## Influenza virus NS1A-binding protein homolog (Ivns1abp), Mus musculus

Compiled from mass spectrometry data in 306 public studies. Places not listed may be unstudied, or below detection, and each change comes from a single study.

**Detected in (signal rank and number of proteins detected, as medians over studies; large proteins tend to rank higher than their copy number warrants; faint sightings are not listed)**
MIN6 cells — rank 170 of 8300 (1 study)
N9 microglia — rank 740 of 6300 (1 study)
γδT17 cells — rank 880 of 6100 (1 study)
lens fiber cells — rank 580 of 2300 (1 study)
retinal progenitor cells — rank 900 of 4700 (1 study)
podocytes — rank 1200 of 7400 (1 study)
head — rank 1100 of 5800 (1 study)
primary neurons — rank 1400 of 9200 (1 study)
embryo — rank 1100 of 5700 (1 study)
MutuDC cells — rank 1200 of 6400 (1 study)
somites — rank 1300 of 7500 (1 study)
spermatogonia — rank 1200 of 5900 (2 studies, 1100 to 1300)
neocortex — rank 1100 of 5100 (1 study)
B16-F10 cells — rank 1400 of 7400 (1 study)
lens — rank 920 of 3100 (2 studies, 860 to 990)
lung fibroblasts — rank 1400 of 7100 (1 study)
anterior presomitic mesoderm — rank 1500 of 7500 (1 study)
neural stem cells — rank 1400 of 6200 (2 studies, 1200 to 1600)
posterior presomitic mesoderm — rank 1500 of 7400 (1 study)
blood progenitor cells — rank 1800 of 8300 (1 study)
kidney medullary cells — rank 1300 of 4200 (1 study)
cardiomyocytes — rank 1300 of 3900 (2 studies, 1100 to 1500)
heart left ventricle — rank 1500 of 5000 (3 studies, 900 to 1500)
activated CD4+ T cells — rank 1400 of 4600 (2 studies, 1200 to 1600)
embryo head — rank 1800 of 7400 (1 study)
jejunum — rank 1900 of 7600 (2 studies)
pancreas — rank 1900 of 7900 (1 study)
NSC-34 cells — rank 1800 of 6300 (1 study)
cortical neurons (Mus musculus with West Nile virus) — rank 1600 of 4800 (1 study)
ovary — rank 2000 of 6900 (2 studies, 1500 to 2400)
blastocyst — rank 1700 of 5100 (2 studies, 1500 to 1900)
embryonic cerebral cortex — rank 1900 of 6200 (2 studies, 1100 to 2600)
activated T cells — rank 1100 of 2300 (1 study)
neuroblastoma tumor — rank 2200 of 8200 (2 studies, 1600 to 2800)
colon — rank 2200 of 8200 (4 studies, 890 to 3100)
right ventricle — rank 1700 of 4900 (3 studies, 1400 to 2000)
kidney tubules — rank 1900 of 6100 (2 studies, 1800 to 2000)
left ventricle — rank 1800 of 4900 (4 studies, 1300 to 2300)
cortical neurons — rank 2000 of 6200 (4 studies, 1500 to 5700)
pancreatic epithelial cells — rank 2000 of 5400 (1 study)
AML12 cells — rank 1800 of 4100 (3 studies, 1200 to 2300)
CGR8 cells — rank 2200 of 6000 (1 study)
AML cells — rank 2100 of 5600 (1 study)
spermatocytes — rank 2400 of 7000 (1 study)
Paneth cells — rank 1900 of 4600 (1 study)
gastruloids — rank 2000 of 5000 (1 study)
heart — rank 1900 of 4500 (21 studies, middle half 1600 to 2000)
spinal cord neural stem cells — rank 2100 of 5400 (1 study)
ML-1 cells — rank 2400 of 7000 (1 study)
subcutaneous adipose tissue — rank 2300 of 6200 (2 studies, 2000 to 2600)
kidney — rank 2200 of 5900 (17 studies, middle half 2000 to 2500)
Paneth cells (Mus musculus with Salmonella enterica) — rank 2000 of 4600 (1 study)
iKras PDAC cells — rank 2200 of 5100 (1 study)
bone marrow inflammatory monocytes — rank 2500 of 6700 (1 study)
muscle stem cells — rank 2500 of 6900 (1 study)
mIMCD3 cells — rank 2300 of 5400 (1 study)
pluripotent stem cells — rank 2700 of 7000 (1 study)
sperm — rank 2200 of 4600 (2 studies, 1800 to 2500)
heart infarct border zone — rank 1700 of 2900 (1 study)
colon epithelial cells — rank 2800 of 7300 (2 studies, 2500 to 3000)
naive CD4+ T cells — rank 2200 of 4500 (1 study)
preCFU-E bone marrow progenitors — rank 2200 of 4400 (1 study)
distal colon — rank 2600 of 6000 (1 study)
rectus femoris muscle — rank 1800 of 2700 (1 study)
muscle-tendon junction — rank 2000 of 3400 (1 study)
spinal cord stem cell cultures — rank 2400 of 4900 (1 study)
T cells — rank 2800 of 6800 (2 studies, 2100 to 3600)
striatum — rank 3000 of 7700 (2 studies, 2900 to 3200)
cortical astrocytes — rank 2800 of 6500 (1 study)
primary myoblasts — rank 2700 of 6000 (1 study)
activated B cells — rank 3100 of 7800 (2 studies, 3100 to 3200)
granulosa cells — rank 2000 of 3200 (1 study)
liver sinusoidal endothelial cells — rank 2900 of 6500 (1 study)
intestinal organoids — rank 2600 of 5300 (2 studies, 2400 to 2800)
BV-2 cells — rank 3000 of 7100 (2 studies, 2900 to 3100)
tenocytes — rank 2800 of 6200 (1 study)
subcutaneous white adipose tissue — rank 3000 of 6900 (2 studies, 1600 to 4300)
embryonic stem cells — rank 2600 of 5300 (19 studies, middle half 2200 to 2700)
MH22a cells — rank 2900 of 6300 (1 study)
Ba/F3 cells — rank 2700 of 5300 (2 studies, 2200 to 3100)
lung adenocarcinoma cells — rank 2700 of 5500 (1 study)
morula — rank 2400 of 4300 (2 studies, 1900 to 2900)
proximal colon — rank 2900 of 5900 (1 study)
round spermatids — rank 3200 of 7000 (1 study)
left atrium — rank 2800 of 5300 (2 studies, 1800 to 3700)
osteoclasts — rank 2200 of 3400 (1 study)
lymph node T cells — rank 3200 of 7000 (1 study)
diaphragm — rank 3000 of 6100 (1 study)
cardiac outflow tract — rank 3100 of 6200 (1 study)
gastrocnemius muscle — rank 2500 of 4100 (3 studies, 1800 to 2600)
Hoxb8 progenitor cells — rank 2700 of 4800 (1 study)
IMG microglial cells — rank 3500 of 7700 (2 studies, 3200 to 3700)
C2C12 cells — rank 3100 of 6100 (2 studies, 2200 to 4100)
brown adipose tissue — rank 2900 of 5300 (6 studies, 1700 to 4100)
CD8+ T cells — rank 3300 of 6800 (9 studies, middle half 2700 to 4500)
retina — rank 3400 of 7300 (1 study)
sciatic nerve — rank 3100 of 5800 (4 studies, 1300 to 4100)
B cells — rank 3300 of 6800 (2 studies, 2900 to 3700)
stomach — rank 3500 of 7700 (3 studies, 3100 to 4900)
cytotoxic T cells — rank 3300 of 6600 (5 studies, 2200 to 3600)
quadriceps muscle — rank 2800 of 4700 (2 studies, 2700 to 2800)
visceral adipose tissue — rank 3300 of 6300 (2 studies, 2700 to 3800)
immortalized macrophages — rank 2900 of 4900 (1 study)
testis — rank 3500 of 7200 (5 studies, 2900 to 5300)
thymus — rank 3700 of 7900 (2 studies)
soleus muscle — rank 2800 of 4600 (2 studies)
GT1-7 cells — rank 2500 of 3700 (1 study)
preMegE bone marrow progenitors — rank 2700 of 4200 (1 study)
ileum — rank 3200 of 6100 (1 study)
liver — rank 3200 of 5900 (38 studies, middle half 2700 to 3500)
lung tumor — rank 3000 of 5000 (2 studies, 2700 to 3300)
microglia — rank 3400 of 6300 (7 studies, 1100 to 4100)
BMA3.1A7 cells — rank 3200 of 5500 (1 study)
spinal cord macrophages — rank 3900 of 8400 (1 study)
embryonic fibroblasts — rank 3600 of 6700 (13 studies, middle half 2900 to 4200)
CD4+ T cells — rank 3700 of 7100 (5 studies, 3300 to 4400)
intestinal epithelial cells — rank 3800 of 7300 (1 study)
gastric epithelial cells — rank 2900 of 4400 (1 study)
paw skin — rank 3700 of 6900 (2 studies, 3600 to 3800)
intestine — rank 3900 of 7600 (3 studies, 1700 to 5300)
thoracic aorta — rank 4000 of 7900 (1 study)
spleen — rank 4100 of 8200 (6 studies, 3700 to 4500)
Hoxb8-derived macrophages — rank 3200 of 5100 (2 studies, 2700 to 3800)
small cell lung cancer cells — rank 3400 of 5700 (1 study)
Th2 cells — rank 3800 of 7200 (2 studies, 3800 to 3900)
small intestine — rank 3800 of 6900 (1 study)
mini-oocytes — rank 3600 of 6000 (1 study)
B16 cells — rank 3500 of 5600 (1 study)
brain — rank 4300 of 8600 (4 studies, 3200 to 5900)
bone marrow — rank 4000 of 7600 (2 studies, 4000 to 4100)
C2C12 myotubes — rank 3200 of 4700 (2 studies, 1700 to 4700)
NIH-3T3 cells — rank 4000 of 6800 (2 studies, 3600 to 4300)
bone marrow-derived macrophages — rank 3800 of 6300 (3 studies, 3300 to 3900)
dorsal root ganglion — rank 4500 of 8800 (2 studies, 4100 to 5000)
hepatoma cells — rank 4500 of 8600 (1 study)
hematopoietic progenitor cells — rank 4000 of 6600 (1 study)
cerebral cortex — rank 4000 of 6800 (1 study)
mast cells — rank 4000 of 6600 (1 study)
RAW264.7 cells — rank 3700 of 5700 (2 studies, 3300 to 4100)
cultured microglia — rank 4100 of 7000 (1 study)
gonadal adipose tissue — rank 4000 of 6400 (1 study)
cancer-associated fibroblasts — rank 3700 of 5500 (1 study)
colon epithelium (Mus musculus with Citrobacter rodentium) — rank 4000 of 6300 (1 study)
lung — rank 4600 of 8400 (5 studies, 3900 to 5800)
skeletal muscle — rank 4100 of 6500 (3 studies, 1400 to 4500)
Hepa 1-6 cells — rank 4700 of 7800 (1 study)
large intestine — rank 4600 of 7300 (1 study)
prefrontal cortex — rank 4200 of 6200 (1 study)
adipose tissue — rank 4400 of 6500 (1 study)
glomeruli — rank 5600 of 9700 (1 study)
kidney glomerulus — rank 5700 of 8800 (1 study)

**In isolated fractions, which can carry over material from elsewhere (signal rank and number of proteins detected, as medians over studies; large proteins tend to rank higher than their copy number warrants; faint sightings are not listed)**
neocortex, 80S ribosomes — rank 390 of 2200 (1 study)
heart left ventricle, soluble fraction — rank 870 of 5500 (1 study)
bone marrow, cytoplasm — rank 1900 of 7300 (1 study)

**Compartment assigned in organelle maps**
cytosol — E14TG2a cells

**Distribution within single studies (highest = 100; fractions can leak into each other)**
right ventricle 100, left ventricle 93, right atrium 11, left atrium 7
kidney 100, liver 70, brain 45
blastocyst 100, morula 42, 8-cell embryo 29, 4-cell embryo 9, down to late 2-cell embryo 1
BV-2 cells 100, microglia 74, cultured microglia 42
kidney 100, liver 62, brain 41
heart 100, skeletal muscle 50, stomach 47, liver 42, down to brain 19
fractions of neural stem cells: cytosol 100, whole 52, nucleus 22

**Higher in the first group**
8-cell embryo vs 4-cell embryo [mouse oocytes and preimplantation embryos]: 3.1× (n=3)
LPS + IL-4 stimulation vs naive [primary B cells from mouse lymph nodes, activated in culture]: 2× (n=3)
activated vs naive [primary B cells from mouse lymph nodes]: 1.6× (n=3)
LPS and IL-4 (24 h) vs naive [CD19+ B cells sorted from lymph nodes of adult C57BL/6 mice]: 1.9× (n=3)
anti-CD40 (40 h) vs naive [B cells purified from lymph nodes of adult C57BL/6 mice]: 1.6× (n=3)
anti-CD40 + IL-4 (40 h) vs naive [B cells purified from lymph nodes of adult C57BL/6 mice]: 2.6× (n=3)
anti-IgM (40 h) vs naive [B cells purified from lymph nodes of adult C57BL/6 mice]: 3.1× (n=3)
anti-IgM + anti-CD40 (40 h) vs naive [B cells purified from lymph nodes of adult C57BL/6 mice]: 4.1× (n=3); this study has 2 more such comparisons
blastocyst vs full-grown oocyte [blastocysts from C57BL/6J female x PWK/PhJ male mice, cultured in vitro from 8-cell embryos vs full-grown oocytes of C57BL/6J female mice]: quantified only in Blastocyst (n=2)
L-carnitine vs none, both under mTOR inhibitor for 2 days [single pre-implantation mouse embryos]: 4.4× (n=5)
CD3/CD28 stimulation for 48 h vs not stimulated, Foxk1 knockout [CD8+ T cells from wild-type mice]: 4× (n=4)
lysolecithin lesion at 14 dpi vs no injection [corpus callosum of mice]: 1.9× (n=5)
day 3 vs day 0 of reprogramming, CYLD-deficient [mouse embryonic fibroblasts and early iPSC colonies during reprogramming with Yamanaka factors]: 2.6× (n=3)
serum/LIF steady state vs 2iL ground state [mouse E14Tg2a embryonic stem cells]: 1.5× (n=3)
XO vs XX wild type [female 1.8 XX mouse embryonic stem cells]: 4.4× (n=6)
Klhl13 and Dusp9 heterozygous deletion vs XX wild type [female 1.8 XX mouse embryonic stem cells]: 2.1× (n=6)
heterozygous Chchd10 mutant knock-in vs wild type [heart tissue of mice]: 1.5× (n=4)
cardiac-specific Cox10 knockout vs wild type [heart of young mice]: 2.2× (n=5)
Rbm20-R636Q homozygous (DCM) vs wild type, both given PBS [hearts of mice]: 1.3× (n=4)
Alpk3 W1538X mutant (control AAV9) vs wild type [hearts of adult C57BL/6J mice]: 2.6× (n=5)
ethanol vs untreated, in wild-type cells [mouse kidney medullary (KM) cells]: 2.5× (n=3)
ethanol vs untreated, in Bbs4 knockout cells [mouse kidney medullary (KM) cells]: 2× (n=3)
postnatal day 1 vs embryonic day 15.5, wild type [whole lenses of postnatal day 1 C57BL/6J mice vs whole lenses of embryonic day 15.5 C57BL/6J mice]: 1.3× (n=3)
postnatal day 30 vs postnatal day 1, wild type [whole lenses of postnatal day 30 C57BL/6J mice vs whole lenses of postnatal day 1 C57BL/6J mice]: 1.6× (n=3)
hepatocyte Tsc1 knockout vs wild type [livers of adult female mice after 24 h fasting]: 1.3× (n=4)
hepatocyte Tsc1 knockout with RagA GTP vs wild type [livers of adult female mice after 24 h fasting]: 1.3× (n=4)
hepatocyte-specific Atg7 knockout vs control [cytoplasmic fraction of livers from 3-month-old C57BL/6 mice]: 1.9×
hepatocyte Atg7 knockout with p62 S351A vs control [cytoplasmic fraction of livers from 3-month-old C57BL/6 mice]: 1.7×
RANKL vs no RANKL, both with M-CSF and arginine [preosteoclasts derived from mouse bone marrow cells cultured with M-CSF]: 2× (n=4)

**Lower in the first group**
quizartinib (24 h) vs untreated [mouse Ba/F3 cells expressing FLT3-ITD with the insertion in the juxtamembrane domain]: quantified only in JMD untreated (n=4)
mTOR inhibitor (5 days) vs normal E4.5 [single pre-implantation mouse embryos]: quantified only in E4.5 normal (n=4)
4 weeks vs 1 week of age [brain of C57BL/6J mice]: 2.1× (n=9)
24 h starvation vs untreated [cultured Kras-driven mouse cancer cells (PMXS vector control line)]: 1.3× (n=3)
PD184352 (2 uM) vs no inhibitor, both GP33-stimulated for 24 h [CD8 T cells sorted from lymph nodes of P14 TCR-transgenic mice after in vitro peptide stimulation]: 2.1× (n=3)
wild-type C. rodentium-attached cells (6 dpi) vs uninfected [EpCAM+ colonic epithelial cells sorted from distal colon of C57BL/6 mice]: 1.7× (n=3)
CRM12 C. rodentium-attached cells (6 dpi) vs uninfected [EpCAM+ colonic epithelial cells sorted from distal colon of C57BL/6 mice]: 2.1× (n=3)
Usp30 knockout vs wild type, both restimulated with anti-CD3 for 4.5 h plus cycloheximide [in vitro activated cytotoxic T lymphocytes from mouse, maintained in IL-2]: 1.9× (n=4)
oxaliplatin (50 uM, 48 h) vs vehicle [cultured dorsal root ganglion explants of adult wild-type mice]: 1.6× (n=4)
LB100 vs control shRNA without drug, both after 3 h telomere uncapping at 37 °C [TRF2ts Trf2-/-;p53-/- mouse embryonic fibroblasts]: 1.6× (n=3)
epiblast-like stem cells (72 h) vs 2iL ground state [mouse E14Tg2a embryonic stem cells]: 1.9× (n=3)
Ctu1 knockout vs control, both DMSO [mouse EPP2 pancreatic cancer cells with doxycycline-induced Cas9]: 1.6× (n=5)
Elp3 knockout vs control, both DMSO [mouse EPP2 pancreatic cancer cells with doxycycline-induced Cas9]: 2.8× (n=5)
Ctu1 knockout vs control, both with 50 nM rapamycin [mouse EPP2 pancreatic cancer cells with doxycycline-induced Cas9]: 1.8× (n=5)
Elp3 knockout vs control, both with 50 nM rapamycin [mouse EPP2 pancreatic cancer cells with doxycycline-induced Cas9]: 3.3× (n=5); this study has 2 more such comparisons
72 h vs 0 h [mouse embryonic stem cell-derived gastruloids]: 1.9× (n=3)
96 h vs 0 h [mouse embryonic stem cell-derived gastruloids]: 1.6× (n=3)
6-AN/Cys@ZIF-8 (24 h) vs untreated [mouse Hepa1-6 hepatoma cells]: 1.7× (n=4)
day 4 neutrophils vs day 0 progenitors, control cells [neutrophils differentiated from mouse Hoxb8 cells for 4 days vs mouse Hoxb8 cell-derived progenitors, before differentiation]: quantified only in d0 control (n=3)
high-fat diet, L-NAME and chronic hypoxia vs standard chow diet [left ventricle of adult mice]: 1.5× (n=5)
Neisseria OMVs (50 µg/mL, 24 h) vs PBS [mouse macrophages in culture]: 5.8× (n=3)
poly(I:C) (10 µg/ml, 24 h) vs untrained [macrophages differentiated in culture from mouse Hoxb8 progenitors with M-CSF]: 2.9× (n=4)
Ndufs4 knockout vs non-targeting control [allograft tumors of mouse melanoma cells grown in C57BL/6 mice]: 1.8× (n=4)
APP NL-G-F knock-in vs wild type, 12 months old [CD11b-positive microglia isolated from cerebrum of mice]: 1.5× (n=3)
CpG vs mock [MutuDC dendritic cell line from mouse]: 1.7× (n=3)
P0 vs E17 [neocortex lysate of CD-1 mice]: 2.2× (n=3)
high-fat diet, L-NAME and chronic hypoxia vs standard chow diet [right ventricle of adult mice]: 1.6× (n=4)
chronic hypoxia vs standard chow diet (normoxia) [right ventricle of adult mice]: 1.5× (n=4)

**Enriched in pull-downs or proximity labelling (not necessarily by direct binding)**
B2 SINE 5' fragment RNA pull-down vs biotin-only pull-down [sciatic nerve axoplasm of mice, pulled down with biotinylated RNA]: 3.6× (n=3)
B2 SINE 3' fragment RNA pull-down vs biotin-only pull-down [sciatic nerve axoplasm of mice, pulled down with biotinylated RNA]: 3.8× (n=3)

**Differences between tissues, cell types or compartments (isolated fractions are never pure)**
MoVes vs large EVs [extracellular vesicles from mouse 4T1 breast cancer cells]: 1.7× lower (n=3)
BFP-positive vs reporter-negative cells [FACS-sorted cells from mouse embryonic stem cell-derived gastruloids]: 1.5× lower (n=3)
kidney vs brain [Mus musculus]: 2.2× higher (n=2)
kidney vs brain [Mus musculus]: 2.4× higher (n=2)
kidney vs liver, ZT4 [Mus musculus nuclear extract]: 2.8× higher (n=3)
kidney vs liver, ZT7 [Mus musculus nuclear extract]: 2.2× higher (n=3)
kidney vs liver, ZT10 [Mus musculus nuclear extract]: 3.3× higher (n=3)
left atrium vs left ventricle [heart tissue of mice]: 10× lower (n=3)
liver vs brain [Mus musculus]: 1.6× higher (n=2)
liver vs brain [Mus musculus]: 1.5× higher (n=2)
nucleus vs whole cell input [mouse neural stem cells]: 2.4× lower (n=4)
nucleus vs cytosol [mouse neural stem cells]: 4.6× lower (n=4)
right atrium vs right ventricle [heart tissue of mice]: 9× lower (n=3)

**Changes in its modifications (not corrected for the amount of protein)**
S246 phosphorylation (Q920Q8): 32 °C vs 37 °C, both in 350 mOsm/l medium [quiescent primary lung fibroblasts from mice, grown to confluence in culture]: 1.5× higher (n=2)
S277 phosphorylation (Q920Q8): JAK2 V617F vs wild-type JAK2, both untreated [mouse Ba/F3 pro-B cells expressing JAK2]: 2.2× higher (n=4)
S322 phosphorylation (Q920Q8): JAK2 V617F vs wild-type JAK2, both untreated [mouse Ba/F3 pro-B cells expressing JAK2]: 2× higher (n=4)
S322 phosphorylation (Q920Q8): ruxolitinib and EPO vs EPO alone, wild-type JAK2 [mouse Ba/F3 pro-B cells expressing JAK2]: 1.9× higher (n=4)
S322 phosphorylation (Q920Q8): Ybx1 shRNA knockdown vs non-targeting shRNA [mouse Ba/F3 pro-B cells expressing JAK2 V617F]: 1.5× lower (n=4)
S325 phosphorylation (Q920Q8): Ybx1 shRNA knockdown vs non-targeting shRNA [mouse Ba/F3 pro-B cells expressing JAK2 V617F]: 5.6× higher (n=4)
S326 phosphorylation (Q920Q8): Ybx1 shRNA knockdown vs non-targeting shRNA [mouse Ba/F3 pro-B cells expressing JAK2 V617F]: 1.7× lower (n=4)
S329 phosphorylation (Q920Q8): 4OHT induction of cRAF-ErT2 (2 h) vs non-induced, both with DMSO [Erk1-knockout, Erk2-null mouse embryonic stem cells expressing analogue-sensitive Erk2 Q103A and inducible cRAF-ErT2]: 2× higher (n=3)
S329 phosphorylation (Q920Q8): 1-NM-PP1 vs DMSO pretreatment, both with 4OHT induction [Erk1-knockout, Erk2-null mouse embryonic stem cells expressing analogue-sensitive Erk2 Q103A and inducible cRAF-ErT2]: 1.6× lower (n=3)
S336 phosphorylation (Q920Q8): chronic insulin vs untreated, both insulin-stimulated [mouse 3T3-L1 adipocytes differentiated in culture]: 2.3× lower (n=4)
S336 phosphorylation (Q920Q8): TNF vs untreated, both insulin-stimulated [mouse 3T3-L1 adipocytes differentiated in culture]: 4.1× lower (n=4)
S336 phosphorylation (Q920Q8): TNF vs untreated, both unstimulated [mouse 3T3-L1 adipocytes differentiated in culture]: 5.4× lower (n=4)
S336 phosphorylation (Q920Q8): Ybx1 shRNA knockdown vs non-targeting shRNA [mouse Ba/F3 pro-B cells expressing JAK2 V617F]: 1.8× higher (n=4)
S338 phosphorylation (Q920Q8): chronic insulin vs untreated, both insulin-stimulated [mouse 3T3-L1 adipocytes differentiated in culture]: 1.8× lower (n=4)
S338 phosphorylation (Q920Q8): TNF vs untreated, both insulin-stimulated [mouse 3T3-L1 adipocytes differentiated in culture]: 2.9× lower (n=4)
S338 phosphorylation (Q920Q8): TNF vs untreated, both unstimulated [mouse 3T3-L1 adipocytes differentiated in culture]: 3.3× lower (n=4)
S338 phosphorylation (Q920Q8): JAK2 V617F vs wild-type JAK2, both untreated [mouse Ba/F3 pro-B cells expressing JAK2]: quantified only in V617F untreated (n=4)
S338 phosphorylation (Q920Q8): quizartinib (24 h) vs untreated [mouse Ba/F3 cells expressing FLT3-ITD with the insertion in the juxtamembrane domain]: 2.5× lower (n=4)
S338 phosphorylation (Q920Q8): pilocarpine-induced status epilepticus vs mock treatment, both 24 h after, diazepam given to both [hippocampus of adult male C57BL/6N mice]: 1.4× higher (n=4)
S338 phosphorylation (Q920Q8): long-acting glucagon analogue vs vehicle, chow diet [liver of mice]: 1.8× lower (n=4)
S338 phosphorylation (Q920Q8): 32 °C vs 37 °C, both in 350 mOsm/l medium [quiescent primary lung fibroblasts from mice, grown to confluence in culture]: 1.5× higher (n=2)
T330 phosphorylation (Q920Q8): insulin (100 nM, 10 min) vs no insulin, in control cells [mouse 3T3-L1 adipocytes differentiated in culture]: quantified only in control insulin (n=6)
T330 phosphorylation (Q920Q8): insulin (100 nM, 10 min) vs no insulin, in dexamethasone-treated cells [mouse 3T3-L1 adipocytes differentiated in culture]: quantified only in dex insulin (n=4)
T330 phosphorylation (Q920Q8): antimycin A vs untreated, both insulin-stimulated [mouse 3T3-L1 adipocytes differentiated in culture]: 2.1× lower (n=4)
T330 phosphorylation (Q920Q8): MEK inhibitor vs DMSO [mouse Ba/F3 pro-B cells expressing JAK2 V617F]: 2.9× lower (n=4)
T330 phosphorylation (Q920Q8): Ybx1 shRNA knockdown vs non-targeting shRNA [mouse Ba/F3 pro-B cells expressing JAK2 V617F]: 2.1× lower (n=4)
Y474 phosphotyrosine (Q920Q8): Fgfr2 lacking exon 18 vs full-length Fgfr2 [mouse NMuMG mammary epithelial cells stably expressing the indicated construct]: 2.2× higher (n=3)